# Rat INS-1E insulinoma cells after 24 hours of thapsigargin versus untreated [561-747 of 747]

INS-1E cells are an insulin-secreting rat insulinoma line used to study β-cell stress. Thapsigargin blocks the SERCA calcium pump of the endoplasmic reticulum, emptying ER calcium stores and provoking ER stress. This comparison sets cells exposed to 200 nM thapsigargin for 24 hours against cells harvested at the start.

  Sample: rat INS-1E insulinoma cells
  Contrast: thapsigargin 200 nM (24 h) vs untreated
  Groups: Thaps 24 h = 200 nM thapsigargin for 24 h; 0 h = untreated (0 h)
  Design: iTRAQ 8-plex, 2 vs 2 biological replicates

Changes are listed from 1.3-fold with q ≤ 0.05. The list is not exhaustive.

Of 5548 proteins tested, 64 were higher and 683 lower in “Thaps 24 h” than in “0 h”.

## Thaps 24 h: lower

| gene name | protein name | fold change | replicates agreeing |
| --- | --- | --- | --- |
| St3gal1 | Protein St3gal1 | 1.4× | 2/2 |
| Chdh | Choline dehydrogenase, mitochondrial | 1.4× | 2/2 |
| Birc5 | Baculoviral IAP repeat-containing 5, isoform CRA_b | 1.4× | 2/2 |
| RGD1311783 | Protein RGD1311783 | 1.4× | 2/2 |
| Vgf | Neurosecretory protein VGF | 1.4× | 2/2 |
| Zhx3 | Zinc fingers and homeoboxes protein 3 | 1.4× | 2/2 |
| Nlgn2 | Neuroligin-2 | 1.4× | 2/2 |
| RGD1305178 | Protein RGD1305178 | 1.4× | 2/2 |
| Ptgfrn | Prostaglandin F2 receptor negative regulator | 1.4× | 2/2 |
| Uaca | Protein Uaca | 1.4× | 2/2 |
| Atn1 | Atrophin-1 | 1.4× | 2/2 |
| Prkce | Protein kinase C | 1.4× | 2/2 |
| Krt18 | Keratin, type I cytoskeletal 18 | 1.4× | 2/2 |
| Ltbp3 | Protein Ltbp3 | 1.4× | 2/2 |
| Igf1r | Insulin-like growth factor 1 receptor | 1.4× | 2/2 |
| Ptprn | Receptor-type tyrosine-protein phosphatase-like N | 1.4× | 2/2 |
| Lyn | Tyrosine-protein kinase Lyn | 1.4× | 2/2 |
| Snap29 | Synaptosomal-associated protein | 1.4× | 2/2 |
| Traf7 | Protein Traf7 | 1.4× | 2/2 |
| Lepre1 | Prolyl 3-hydroxylase 1 | 1.4× | 2/2 |
| Plekha8 | Pleckstrin homology domain-containing family A member 8 | 1.4× | 2/2 |
| Deptor | Protein Deptor | 1.4× | 2/2 |
| Pacsin3 | Protein Pacsin3 | 1.4× | 2/2 |
| Llgl1 | Lethal(2) giant larvae protein homolog 1 | 1.4× | 2/2 |
| Lrsam1 | Protein Lrsam1 | 1.4× | 2/2 |
| Abt1 | Activator of basal transcription 1 | 1.4× | 2/2 |
| Cox17 | Cytochrome C oxidase assembly protein COX17 | 1.4× | 2/2 |
| Xiap | E3 ubiquitin-protein ligase XIAP | 1.4× | 2/2 |
| Rbm5 | RNA-binding protein 5 | 1.4× | 2/2 |
| RGD1564541 | Protein RGD1564541 | 1.4× | 2/2 |
| Lsr | Lipolysis-stimulated lipoprotein receptor | 1.4× | 2/2 |
| Phf8 | Protein Phf8 | 1.4× | 2/2 |
| Prnp | Major prion protein | 1.4× | 2/2 |
| Cspp1 | Protein Cspp1 | 1.4× | 2/2 |
| Gucy2c | Guanylyl cyclase C | 1.4× | 2/2 |
| Fads1 | Acyl-CoA (8-3)-desaturase | 1.4× | 2/2 |
| Mylk | Protein Mylk | 1.4× | 2/2 |
| Habp4 | Intracellular hyaluronan-binding protein 4 | 1.4× | 2/2 |
| Raph1 | Protein Raph1 | 1.4× | 2/2 |
| Pdia3 | Protein disulfide-isomerase A3 | 1.4× | 2/2 |
| Mcmbp | Mini-chromosome maintenance complex-binding protein | 1.4× | 2/2 |
| Zyg11b | Protein Zyg11b | 1.4× | 2/2 |
| Bbx | Bobby sox homolog (Drosophila) | 1.4× | 2/2 |
| Ptprn2 | Receptor-type tyrosine-protein phosphatase N2 | 1.4× | 2/2 |
| Ubr3 | Protein Ubr3 | 1.4× | 2/2 |
| Ccdc97 | Protein Ccdc97 | 1.4× | 2/2 |
| Aftph | Protein Aftph | 1.4× | 2/2 |
| Skp1 | S-phase kinase-associated protein 1 | 1.4× | 2/2 |
| Kdm5b | Protein Kdm5b | 1.4× | 2/2 |
| Sestd1 | Protein Sestd1 | 1.4× | 2/2 |
| Smpd3 | Sphingomyelin phosphodiesterase 3 | 1.4× | 2/2 |
| Plekhh3 | Pleckstrin homology domain-containing family H member 3 | 1.4× | 2/2 |
| Whsc1 | Protein Whsc1 | 1.4× | 2/2 |
| Gatad1 | Protein Gatad1 | 1.4× | 2/2 |
| Isca1 | Iron-sulfur cluster assembly 1 homolog, mitochondrial | 1.4× | 2/2 |
| Madd | MAP kinase-activating death domain protein | 1.4× | 2/2 |
| Baiap2 | BAR/IMD domain-containing adapter protein 2 | 1.4× | 2/2 |
| Map7d1 | Protein Map7d1 | 1.4× | 2/2 |
| Chgb | Secretogranin-1 | 1.4× | 2/2 |
| Nradd | Death domain-containing membrane protein NRADD | 1.4× | 2/2 |
| Brwd1 | Protein Brwd1 | 1.4× | 2/2 |
| Fam8a1 | Protein Fam8a1 | 1.4× | 2/2 |
| Dtx2 | Protein Dtx2 | 1.4× | 2/2 |
| Synm | Protein Synm | 1.4× | 2/2 |
| Noct | Nocturnin | 1.4× | 2/2 |
| Scaper | Protein Scaper | 1.4× | 2/2 |
| Zfp593 | Protein Zfp593 | 1.4× | 2/2 |
| Nefh | Neurofilament heavy polypeptide | 1.4× | 2/2 |
| Frrs1l | DOMON domain-containing protein FRRS1L | 1.4× | 2/2 |
| Fasn | Fatty acid synthase | 1.4× | 2/2 |
| Mga | Protein Mga | 1.4× | 2/2 |
| E9PT39 | Uncharacterized protein | 1.4× | 2/2 |
| Cdh4 | Cadherin-4 | 1.4× | 2/2 |
| Ptp4a1 | Protein tyrosine phosphatase type IVA 1 | 1.4× | 2/2 |
| Depdc5 | DEP domain containing 5 (Predicted) | 1.4× | 2/2 |
| Pdgfrl | Platelet-derived growth factor receptor-like protein | 1.4× | 2/2 |
| Ing5 | Protein Ing5 | 1.4× | 2/2 |
| Sipa1 | Protein Sipa1 | 1.4× | 2/2 |
| Phactr1 | Phosphatase and actin regulator 1 | 1.4× | 2/2 |
| Galc | Galactosylceramidase | 1.4× | 2/2 |
| Plod1 | Procollagen-lysine, 2-oxoglutarate 5-dioxygenase 1 | 1.4× | 2/2 |
| Itgb1bp1 | Integrin beta 1 binding protein 1 (Predicted), isoform CRA_a | 1.4× | 2/2 |
| Armc9 | LisH domain-containing protein ARMC9 | 1.4× | 2/2 |
| Lppr4 | Lipid phosphate phosphatase-related protein type 4 | 1.4× | 2/2 |
| Noa1 | MMR_HSR1 domain containing protein RGD1359460 | 1.4× | 2/2 |
| Dcx | Neuronal migration protein doublecortin | 1.4× | 2/2 |
| Wnk2 | Protein Wnk2 | 1.4× | 2/2 |
| Lmbr1 | Protein Lmbr1 | 1.4× | 2/2 |
| RGD1561662 | Protein RGD1561662 | 1.4× | 2/2 |
| Ezh2 | Ezh2 protein | 1.4× | 2/2 |
| Tbc1d8 | Protein Tbc1d8 | 1.4× | 2/2 |
| Wdhd1 | Protein Wdhd1 | 1.4× | 2/2 |
| Kif20b | Protein Kif20b | 1.4× | 2/2 |
| Ttc3 | E3 ubiquitin-protein ligase TTC3 | 1.4× | 2/2 |
| Kansl1 | Protein Kansl1 | 1.4× | 2/2 |
| Mtdh | Protein LYRIC | 1.4× | 2/2 |
| Vhl | von Hippel-Lindau disease tumor suppressor | 1.4× | 2/2 |
| Gopc | Golgi associated PDZ and coiled-coil motif containing | 1.4× | 2/2 |
| Srcin1 | SRC kinase signaling inhibitor 1 | 1.4× | 2/2 |
| Ogfod3 | 2-oxoglutarate and iron-dependent oxygenase domain-containing protein 3 | 1.4× | 2/2 |
| Slc24a2 | Sodium/potassium/calcium exchanger 2 | 1.4× | 2/2 |
| Map3k11 | Mitogen-activated protein kinase kinase kinase 11 | 1.4× | 2/2 |
| Jakmip1 | Janus kinase and microtubule-interacting protein 1 | 1.4× | 2/2 |
| Bmp1 | Bone morphogenetic protein 1, isoform CRA_b | 1.3× | 2/2 |
| Gnas | Guanine nucleotide-binding protein G(s) subunit alpha isoforms short | 1.3× | 2/2 |
| Zc3hav1 | RCG27903, isoform CRA_b | 1.3× | 2/2 |
| Sh3d19 | Protein Sh3d19 | 1.3× | 2/2 |
| Tsen34 | Protein LOC100909510 | 1.3× | 2/2 |
| Mtbp | Protein Mtbp | 1.3× | 2/2 |
| Ncoa7 | Protein Ncoa7 | 1.3× | 2/2 |
| Eps8 | Epidermal growth factor receptor kinase substrate 8 | 1.3× | 2/2 |
| Nol7 | Protein Nol7-ps1 | 1.3× | 2/2 |
| Brpf1 | Protein Brpf1 | 1.3× | 2/2 |
| Fem1b | Protein fem-1 homolog B | 1.3× | 2/2 |
| Dnajb4 | DnaJ (Hsp40) homolog, subfamily B, member 4 | 1.3× | 2/2 |
| Eif4enif1 | Protein Eif4enif1 | 1.3× | 2/2 |
| Ddx56 | DEAD (Asp-Glu-Ala-Asp) box polypeptide 56 | 1.3× | 2/2 |
| Rapgef6 | Protein Rapgef6 | 1.3× | 2/2 |
| Spen | Protein Spen | 1.3× | 2/2 |
| Nacc1 | Nucleus accumbens-associated protein 1 | 1.3× | 2/2 |
| Ddx49 | Protein Ddx49 | 1.3× | 2/2 |
| Atp2c2 | Calcium-transporting ATPase type 2C member 2 | 1.3× | 2/2 |
| Chaf1b | Chromatin assembly factor 1, subunit B (P60) | 1.3× | 2/2 |
| Malsu1 | Protein Malsu1 | 1.3× | 2/2 |
| Grb2 | Growth factor receptor-bound protein 2 | 1.3× | 2/2 |
| Snx29 | Protein Snx29 | 1.3× | 2/2 |
| Hcn4 | Potassium/sodium hyperpolarization-activated cyclic nucleotide-gated channel 4 | 1.3× | 2/2 |
| Cenpf | Protein Cenpf | 1.3× | 2/2 |
| Chd1 | Protein Chd1 | 1.3× | 2/2 |
| Phldb2 | Protein Phldb2 | 1.3× | 2/2 |
| Brd2 | Bromodomain-containing protein 2 | 1.3× | 2/2 |
| Optn | Optineurin | 1.3× | 2/2 |
| Pbx2 | Pre-B-cell leukemia transcription factor 2 | 1.3× | 2/2 |
| Itga3 | Protein Itga3 | 1.3× | 2/2 |
| Atp1a3 | Sodium/potassium-transporting ATPase subunit alpha-3 | 1.3× | 2/2 |
| C2cd4c | Protein C2cd4c | 1.3× | 2/2 |
| Sp110 | Sp110 nuclear body protein | 1.3× | 2/2 |
| Prune2 | Protein prune homolog 2 | 1.3× | 2/2 |
| Fto | Alpha-ketoglutarate-dependent dioxygenase FTO | 1.3× | 2/2 |
| Elmo2 | Engulfment and cell motility 2, ced-12 homolog (C. elegans), isoform CRA_b | 1.3× | 2/2 |
| Ankrd17 | Protein Ankrd17 | 1.3× | 2/2 |
| Abcc8 | ATP-binding cassette sub-family C member 8 | 1.3× | 2/2 |
| Nudt13 | Protein Nudt13 | 1.3× | 2/2 |
| Fam76a | Protein Fam76a | 1.3× | 2/2 |
| Bap1 | Ubiquitin carboxyl-terminal hydrolase BAP1 | 1.3× | 2/2 |
| Unc119 | Protein unc-119 homolog A | 1.3× | 2/2 |
| Cacnb3 | Voltage-dependent L-type calcium channel subunit beta-3 | 1.3× | 2/2 |
| Phf14 | Protein Phf14 | 1.3× | 2/2 |
| Caprin1 | Caprin-1 | 1.3× | 2/2 |
| Nap1l2 | Nucleosome assembly protein 1-like 2 | 1.3× | 2/2 |
| Scaf11 | Protein Scaf11 | 1.3× | 2/2 |
| Lmo7 | Protein Lmo7 | 1.3× | 2/2 |
| Pfkfb4 | Uncharacterized protein | 1.3× | 2/2 |
| Stard13 | Protein Stard13 | 1.3× | 2/2 |
| Tti1 | Protein Tti1 | 1.3× | 2/2 |
| Ypel5 | Protein yippee-like | 1.3× | 2/2 |
| Cbfb | Core-binding factor, beta subunit | 1.3× | 2/2 |
| Top2a | DNA topoisomerase 2 | 1.3× | 2/2 |
| Pcsk2 | Neuroendocrine convertase 2 | 1.3× | 2/2 |
| Mast1 | Microtubule-associated serine/threonine-protein kinase 1 | 1.3× | 2/2 |
| Magt1 | Magnesium transporter protein 1 | 1.3× | 2/2 |
| Dnmt1 | Cytosine-specific methyltransferase | 1.3× | 2/2 |
| Pkd2 | Protein Pkd2 | 1.3× | 2/2 |
| Rfc1 | Protein Rfc1 | 1.3× | 2/2 |
| Rif1 | Protein Rif1 | 1.3× | 2/2 |
| Gtf3c4 | Protein Gtf3c4 | 1.3× | 2/2 |
| Wdr90 | Protein Wdr90 | 1.3× | 2/2 |
| Sdcbp | Syntenin-1 | 1.3× | 2/2 |
| Cdk17 | Cyclin-dependent kinase 17 | 1.3× | 2/2 |
| Adcy9 | Adenylate cyclase 9 (Predicted), isoform CRA_a | 1.3× | 2/2 |
| Efr3a | Protein Efr3a | 1.3× | 2/2 |
| Baz2b | Bromodomain adjacent to zinc finger domain, 2B (Predicted) | 1.3× | 2/2 |
| Smarcc1 | Protein Smarcc1 | 1.3× | 2/2 |
| Urgcp | Protein Urgcp | 1.3× | 2/2 |
| Fam49a | Family with sequence similarity 49, member A | 1.3× | 2/2 |
| Sytl4 | Synaptotagmin-like 4, isoform CRA_a | 1.3× | 2/2 |
| Smarca1 | Protein Smarca1 | 1.3× | 2/2 |
| Vsig10 | Protein Vsig10 | 1.3× | 2/2 |
| Dcaf6 | Protein Dcaf6 | 1.3× | 2/2 |
| Pak6 | Protein Pak6 | 1.3× | 2/2 |
| Tmtc3 | Protein Tmtc3 | 1.3× | 2/2 |
| Camkk2 | Calcium/calmodulin-dependent protein kinase kinase 2 | 1.3× | 2/2 |
| Usp22 | Ubiquitin carboxyl-terminal hydrolase | 1.3× | 2/2 |
| Rcor3 | Protein Rcor3 | 1.3× | 2/2 |
| Soga2 | Protein Soga2 | 1.3× | 2/2 |
| Ankrd40 | Ankrd40 protein | 1.3× | 2/2 |
| Diablo | Diablo homolog (Drosophila) | 1.3× | 2/2 |